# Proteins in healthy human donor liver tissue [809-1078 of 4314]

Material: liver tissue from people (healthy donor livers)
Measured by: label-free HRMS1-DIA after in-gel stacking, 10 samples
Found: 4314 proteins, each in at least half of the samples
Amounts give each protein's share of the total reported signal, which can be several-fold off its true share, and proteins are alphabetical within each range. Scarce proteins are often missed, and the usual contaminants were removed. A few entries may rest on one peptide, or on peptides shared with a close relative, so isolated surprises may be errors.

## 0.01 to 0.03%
gene	accession	name
A1CF	Q9NQ94	APOBEC1 complementation factor
ABCE1	P61221	ATP-binding cassette sub-family E member 1
ABHD10	Q9NUJ1	Palmitoyl-protein thioesterase ABHD10, mitochondrial
ACLY	P53396	ATP-citrate synthase
ACSM3	Q53FZ2	Acyl-coenzyme A synthetase ACSM3, mitochondrial
ACTR1A	P61163	Alpha-centractin
ACTR1B	P42025	Beta-centractin
ACTR2	P61160	Actin-related protein 2
ADHFE1	Q8IWW8	Hydroxyacid-oxoacid transhydrogenase, mitochondrial
ADI1	Q9BV57	Acireductone dioxygenase
AIG1	Q9NVV5	Androgen-induced gene 1 protein
AIMP1	Q12904	Aminoacyl tRNA synthase complex-interacting multifunctional protein 1
AK1	P00568	Adenylate kinase isoenzyme 1
AKR1B10	O60218	Aldo-keto reductase family 1 member B10
ALDOC	P09972	Fructose-bisphosphate aldolase C
ANPEP	P15144	Aminopeptidase N
AP2M1	Q96CW1	AP-2 complex subunit mu
APEH	P13798	Acylamino-acid-releasing enzyme
APOA1	P02647	Apolipoprotein A-I
APOH	P02749	Beta-2-glycoprotein 1
ARHGAP1	Q07960	Rho GTPase-activating protein 1
ARHGDIB	P52566	Rho GDP-dissociation inhibitor 2
ARL6IP1	Q15041	ADP-ribosylation factor-like protein 6-interacting protein 1
ARL6IP5	O75915	PRA1 family protein 3
ARPC3	O15145	Actin-related protein 2/3 complex subunit 3
ARPC5	O15511	Actin-related protein 2/3 complex subunit 5
ATIC	P31939	Bifunctional purine biosynthesis protein ATIC
ATP1B1	P05026	Sodium/potassium-transporting ATPase subunit beta-1
ATP5PD	O75947	ATP synthase peripheral stalk subunit d, mitochondrial
ATP6V1A	P38606	V-type proton ATPase catalytic subunit A
AUH	Q13825	Methylglutaconyl-CoA hydratase, mitochondrial
BCAP31	P51572	B-cell receptor-associated protein 31
BCKDHA	P12694	2-oxoisovalerate dehydrogenase subunit alpha, mitochondrial
BCKDK	O14874	Branched-chain alpha-ketoacid dehydrogenase kinase
C4BPA	P04003	C4b-binding protein alpha chain
CAP2	P40123	Adenylyl cyclase-associated protein 2
CISD2	Q8N5K1	CDGSH iron-sulfur domain-containing protein 2
CLIC4	Q9Y696	Chloride intracellular channel protein 4
CLYBL	Q8N0X4	Citramalyl-CoA lyase, mitochondrial
COL14A1	Q05707	Collagen alpha-1(XIV) chain
COPS2	P61201	COP9 signalosome complex subunit 2
CORO1B	Q9BR76	Coronin-1B
COX7C	P15954	Cytochrome c oxidase subunit 7C, mitochondrial
CP	P00450	Ceruloplasmin
CPNE3	O75131	Copine-3
CPOX	P36551	Oxygen-dependent coproporphyrinogen-III oxidase, mitochondrial
CPSF7	Q8N684	Cleavage and polyadenylation specificity factor subunit 7
CTBP1	Q13363	C-terminal-binding protein 1
CTNNA1	P35221	Catenin alpha-1
CTNND1	O60716	Catenin delta-1
CTSG	P08311	Cathepsin G
CYP4F3	Q08477	Cytochrome P450 4F3
DAD1	P61803	Dolichyl-diphosphooligosaccharide--protein glycosyltransferase subunit DAD1
DAO	P14920	D-amino-acid oxidase
DCN	P07585	Decorin
DDAH2	O95865	Putative hydrolase DDAH2
DDB1	Q16531	DNA damage-binding protein 1
DDX3X	O00571	ATP-dependent RNA helicase DDX3X
DHX15	O43143	ATP-dependent RNA helicase DHX15
DHX9	Q08211	ATP-dependent RNA helicase A
DNAJA1	P31689	DnaJ homolog subfamily A member 1
DNAJB11	Q9UBS4	DnaJ homolog subfamily B member 11
DNAJC3	Q13217	DnaJ homolog subfamily C member 3
DNPEP	Q9ULA0	Aspartyl aminopeptidase
DPYSL2	Q16555	Dihydropyrimidinase-related protein 2
DRG1	Q9Y295	Developmentally-regulated GTP-binding protein 1
DYNC1H1	Q14204	Cytoplasmic dynein 1 heavy chain 1
DYNLL2	Q96FJ2	Dynein light chain 2, cytoplasmic
EHD3	Q9NZN3	EH domain-containing protein 3
EIF3B	P55884	Eukaryotic translation initiation factor 3 subunit B
EIF3C	Q99613	Eukaryotic translation initiation factor 3 subunit C
EIF3D	O15371	Eukaryotic translation initiation factor 3 subunit D
EIF3L	Q9Y262	Eukaryotic translation initiation factor 3 subunit L
EIF4G1	Q04637	Eukaryotic translation initiation factor 4 gamma 1
ELOB	Q15370	Elongin-B
EML4	Q9HC35	Echinoderm microtubule-associated protein-like 4
FAHD1	Q6P587	Oxaloacetate tautomerase FAHD1, mitochondrial
FAM162A	Q96A26	Protein FAM162A
FARSB	Q9NSD9	Phenylalanine--tRNA ligase beta subunit
FBL	P22087	rRNA 2'-O-methyltransferase fibrillarin
FERMT2	Q96AC1	Fermitin family homolog 2
FGL1	Q08830	Fibrinogen-like protein 1
FKBP11	Q9NYL4	Peptidyl-prolyl cis-trans isomerase FKBP11
FKBP3	Q00688	Peptidyl-prolyl cis-trans isomerase FKBP3
FKBP4	Q02790	Peptidyl-prolyl cis-trans isomerase FKBP4
FLOT1	O75955	Flotillin-1
FN1	P02751	Fibronectin
FN3K	Q9H479	Fructosamine-3-kinase
FXYD1	O00168	Phospholemman
GALM	Q96C23	Galactose mutarotase
GARS1	P41250	Glycine--tRNA ligase
GDA	Q9Y2T3	Guanine deaminase
GK	P32189	Glycerol kinase
GNB1	P62873	Guanine nucleotide-binding protein G(I)/G(S)/G(T) subunit beta-1
GNE	Q9Y223	Bifunctional UDP-N-acetylglucosamine 2-epimerase/N-acetylmannosamine kinase
GSS	P48637	Glutathione synthetase
GSTM3	P21266	Glutathione S-transferase Mu 3
GSTP1	P09211	Glutathione S-transferase P
H2AZ1/H2AZ2	P0C0S5	Histone H2A.Z
HAL	P42357	Histidine ammonia-lyase
HDAC6	Q9UBN7	Protein deacetylase HDAC6
HDHD3	Q9BSH5	Haloacid dehalogenase-like hydrolase domain-containing protein 3
HIBADH	P31937	3-hydroxyisobutyrate dehydrogenase, mitochondrial
HNRNPDL	O14979	Heterogeneous nuclear ribonucleoprotein D-like
HNRNPH1	P31943	Heterogeneous nuclear ribonucleoprotein H
HNRNPL	P14866	Heterogeneous nuclear ribonucleoprotein L
HPGD	P15428	15-hydroxyprostaglandin dehydrogenase [NAD(+)]
HSP90AB4P	Q58FF6	Putative heat shock protein HSP 90-beta 4
HSPA12A	O43301	Heat shock 70 kDa protein 12A
HTATIP2	Q9BUP3	Protein HTATIP2
IARS1	P41252	Isoleucine--tRNA ligase, cytoplasmic
IDI1	Q13907	Isopentenyl-diphosphate Delta-isomerase 1
IGHG3	P01860	Immunoglobulin heavy constant gamma 3
ILF2	Q12905	Interleukin enhancer-binding factor 2
ILF3	Q12906	Interleukin enhancer-binding factor 3
ILK	Q13418	Scaffold protein ILK
ILVBL	A1L0T0	2-hydroxyacyl-CoA lyase 2
KARS1	Q15046	Lysine--tRNA ligase
KNG1	P01042	Kininogen-1
KPNB1	Q14974	Importin subunit beta-1
LDHB	P07195	L-lactate dehydrogenase B chain
LDHD	Q86WU2	Probable D-lactate dehydrogenase, mitochondrial
LGALS1	P09382	Galectin-1
LONP1	P36776	Lon protease homolog, mitochondrial
LPCAT3	Q6P1A2	Lysophospholipid acyltransferase 5
LRRC47	Q8N1G4	Leucine-rich repeat-containing protein 47
LUM	P51884	Lumican
LYPLA1	O75608	Acyl-protein thioesterase 1
MACF1	Q9UPN3	Microtubule-actin cross-linking factor 1, isoforms 1/2/3/4/5
MACROD1	Q9BQ69	ADP-ribose glycohydrolase MACROD1
MARS1	P56192	Methionine--tRNA ligase, cytoplasmic
MAT2B	Q9NZL9	Methionine adenosyltransferase 2 subunit beta
MGST2	Q99735	Microsomal glutathione S-transferase 2
MMAB	Q96EY8	Corrinoid adenosyltransferase MMAB
MOGS	Q13724	Mannosyl-oligosaccharide glucosidase
MPO	P05164	Myeloperoxidase
MRPL13	Q9BYD1	Large ribosomal subunit protein uL13m
MSRA	Q9UJ68	Mitochondrial peptide methionine sulfoxide reductase
MT-CYB	P00156	Cytochrome b
MT-ND1	P03886	NADH-ubiquinone oxidoreductase chain 1
MT-ND2	P03891	NADH-ubiquinone oxidoreductase chain 2
MYH10	P35580	Myosin-10
MYH14	Q7Z406	Myosin-14
MYO1C	O00159	Unconventional myosin-Ic
NAGK	Q9UJ70	N-acetyl-D-glucosamine kinase
NDUFA10	O95299	NADH dehydrogenase [ubiquinone] 1 alpha subcomplex subunit 10, mitochondrial
NDUFA11	Q86Y39	NADH dehydrogenase [ubiquinone] 1 alpha subcomplex subunit 11
NDUFA13	Q9P0J0	NADH dehydrogenase [ubiquinone] 1 alpha subcomplex subunit 13
NDUFAB1	O14561	Acyl carrier protein, mitochondrial
NDUFAF3	Q9BU61	NADH dehydrogenase [ubiquinone] 1 alpha subcomplex assembly factor 3
NDUFB1	O75438	NADH dehydrogenase [ubiquinone] 1 beta subcomplex subunit 1
NDUFB9	Q9Y6M9	NADH dehydrogenase [ubiquinone] 1 beta subcomplex subunit 9
NDUFS2	O75306	NADH dehydrogenase [ubiquinone] iron-sulfur protein 2, mitochondrial
NDUFS8	O00217	NADH dehydrogenase [ubiquinone] iron-sulfur protein 8, mitochondrial
NIPSNAP3A	Q9UFN0	Protein NipSnap homolog 3A
NIT1	Q86X76	Deaminated glutathione amidase
NME1	P15531	Nucleoside diphosphate kinase A
NONO	Q15233	Non-POU domain-containing octamer-binding protein
NQO2	P16083	Ribosyldihydronicotinamide dehydrogenase [quinone]
NUDT5	Q9UKK9	ADP-sugar pyrophosphatase
NUTF2	P61970	Nuclear transport factor 2
OAT	P04181	Ornithine aminotransferase, mitochondrial
OSBP	P22059	Oxysterol-binding protein 1
PAPSS2	O95340	Bifunctional 3'-phosphoadenosine 5'-phosphosulfate synthase 2
PCBP2	Q15366	Poly(rC)-binding protein 2
PDHA1	P08559	Pyruvate dehydrogenase E1 component subunit alpha, somatic form, mitochondrial
PDHB	P11177	Pyruvate dehydrogenase E1 component subunit beta, mitochondrial
PDLIM5	Q96HC4	PDZ and LIM domain protein 5
PGLS	O95336	6-phosphogluconolactonase
PGM2	Q96G03	Phosphopentomutase
PLCH1	Q4KWH8	1-phosphatidylinositol 4,5-bisphosphate phosphodiesterase eta-1
PLGRKT	Q9HBL7	Plasminogen receptor (KT)
PLOD3	O60568	Multifunctional procollagen lysine hydroxylase and glycosyltransferase LH3
PMPCA	Q10713	Mitochondrial-processing peptidase subunit alpha
PPP1CA	P62136	Serine/threonine-protein phosphatase PP1-alpha catalytic subunit
PPP1CC	P36873	Serine/threonine-protein phosphatase PP1-gamma catalytic subunit
PPP2CB/PPP2CA	P62714	Serine/threonine-protein phosphatase 2A catalytic subunit beta isoform
PRKAA1	Q13131	5'-AMP-activated protein kinase catalytic subunit alpha-1
PRKAB2	O43741	5'-AMP-activated protein kinase subunit beta-2
PRKAG1	P54619	5'-AMP-activated protein kinase subunit gamma-1
PRTN3	P24158	Myeloblastin
PSMB6	P28072	Proteasome subunit beta type-6
PSMB7	Q99436	Proteasome subunit beta type-7
PSMC3	P17980	26S proteasome regulatory subunit 6A
PSMC6	P62333	26S proteasome regulatory subunit 10B
PSMD11	O00231	26S proteasome non-ATPase regulatory subunit 11
PSMD7	P51665	26S proteasome non-ATPase regulatory subunit 7
PYGB	P11216	Glycogen phosphorylase, brain form
QARS1	P47897	Glutamine--tRNA ligase
RAB18	Q9NP72	Ras-related protein Rab-18
RAB21	Q9UL25	Ras-related protein Rab-21
RANBP3	Q9H6Z4	Ran-binding protein 3
RARS1	P54136	Arginine--tRNA ligase, cytoplasmic
RBP1	P09455	Retinol-binding protein 1
RBP5	P82980	Retinol-binding protein 5
RMDN2	Q96LZ7	Regulator of microtubule dynamics protein 2
RNPEP	Q9H4A4	Aminopeptidase B
RPL13A	P40429	Large ribosomal subunit protein uL13
RPL24	P83731	Large ribosomal subunit protein eL24
RPL26	P61254	Large ribosomal subunit protein uL24
RPL31	P62899	Large ribosomal subunit protein eL31
RPS27	P42677	Small ribosomal subunit protein eS27
RTCB	Q9Y3I0	RNA-splicing ligase RtcB homolog
SAR1B	Q9Y6B6	Small COPII coat GTPase SAR1B
SAT2	Q96F10	Thialysine N-epsilon-acetyltransferase
SCAMP1	O15126	Secretory carrier-associated membrane protein 1
SCLY	Q96I15	Selenocysteine lyase
SDF2L1	Q9HCN8	Stromal cell-derived factor 2-like protein 1
SDSL	Q96GA7	Serine dehydratase-like
SEC24C	P53992	Protein transport protein Sec24C
SEPHS2	Q99611	Selenide, water dikinase 2
SEPTIN11	Q9NVA2	Septin-11
SEPTIN2	Q15019	Septin-2
SEPTIN9	Q9UHD8	Septin-9
SERPINB6	P35237	Serpin B6
SERPINC1	P01008	Antithrombin-III
SERPING1	P05155	Plasma protease C1 inhibitor
SLC25A18	Q9H1K4	Mitochondrial glutamate carrier 2
SNRPB/SNRPN	P14678	Small nuclear ribonucleoprotein-associated proteins B and B'
SNRPD2	P62316	Small nuclear ribonucleoprotein Sm D2
SOD1	P00441	Superoxide dismutase [Cu-Zn]
SORBS2	O94875	Sorbin and SH3 domain-containing protein 2
SPCS2	Q15005	Signal peptidase complex subunit 2
SRP9	P49458	Signal recognition particle 9 kDa protein
SRPRA	P08240	Signal recognition particle receptor subunit alpha
SRPRB	Q9Y5M8	Signal recognition particle receptor subunit beta
SRSF1	Q07955	Serine/arginine-rich splicing factor 1
SSR1	P43307	Translocon-associated protein subunit alpha
ST13	P50502	Hsc70-interacting protein
STARD10	Q9Y365	START domain-containing protein 10
STAT1	P42224	Signal transducer and activator of transcription 1-alpha/beta
STBD1	O95210	Starch-binding domain-containing protein 1
SUB1	P53999	Activated RNA polymerase II transcriptional coactivator p15
SUOX	P51687	Sulfite oxidase, mitochondrial
TACO1	Q9BSH4	Translational activator of cytochrome c oxidase 1
TAGLN2	P37802	Transgelin-2
TAT	P17735	Tyrosine aminotransferase
THEM6	Q8WUY1	Protein THEM6
TM7SF2	O76062	Delta(14)-sterol reductase TM7SF2
TM9SF3	Q9HD45	Transmembrane 9 superfamily member 3
TMED2	Q15363	Transmembrane emp24 domain-containing protein 2
TMED7	Q9Y3B3	Transmembrane emp24 domain-containing protein 7
TMEM135	Q86UB9	Transmembrane protein 135
TMEM167A	Q8TBQ9	Protein kish-A
TMEM33	P57088	Transmembrane protein 33
TMEM97	Q5BJF2	Sigma intracellular receptor 2
TMT1B	Q6UX53	Thiol S-methyltransferase TMT1B
TOMM70	O94826	Mitochondrial import receptor subunit TOM70
TOP2B	Q02880	DNA topoisomerase 2-beta
TPP2	P29144	Tripeptidyl-peptidase 2
TRAM1	Q15629	Translocating chain-associated membrane protein 1
TTPA	P49638	Alpha-tocopherol transfer protein
TUBA1C	Q9BQE3	Tubulin alpha-1C chain
TUBA4A	P68366	Tubulin alpha-4A chain
TUBB8	Q3ZCM7	Tubulin beta-8 chain
TXNDC17	Q9BRA2	Thioredoxin domain-containing protein 17
TXNL1	O43396	Thioredoxin-like protein 1
TXNRD1	Q16881	Thioredoxin reductase 1, cytoplasmic
TYMP	P19971	Thymidine phosphorylase
UBE2D3	P61077	Ubiquitin-conjugating enzyme E2 D3
UBE2V1	Q13404	Ubiquitin-conjugating enzyme E2 variant 1
USP19	O94966	Ubiquitin carboxyl-terminal hydrolase 19
USP5	P45974	Ubiquitin carboxyl-terminal hydrolase 5
VAPA	Q9P0L0	Vesicle-associated membrane protein-associated protein A
VCL	P18206	Vinculin
VPS35	Q96QK1	Vacuolar protein sorting-associated protein 35
VPS4B	O75351	Vacuolar protein sorting-associated protein 4B
WASF2	Q9Y6W5	Actin-binding protein WASF2
YWHAG	P61981	14-3-3 protein gamma
YWHAQ	P27348	14-3-3 protein theta